I79_019612 – Dynactin subunit 1, Cricetulus griseus

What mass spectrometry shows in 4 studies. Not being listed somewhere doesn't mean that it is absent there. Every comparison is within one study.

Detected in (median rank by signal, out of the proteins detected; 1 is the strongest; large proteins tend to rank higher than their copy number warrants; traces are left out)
- CHO-K1 cells | no. 910 of 4400 (3 studies, 640 to 2300)
- CHO-K1GS cells | no. 2500 of 4700 (1 study)

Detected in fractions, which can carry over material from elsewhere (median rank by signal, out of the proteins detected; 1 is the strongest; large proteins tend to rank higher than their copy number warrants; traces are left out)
- CHO cells, subcellular fractions pooled | no. 1200 of 4600 (1 study)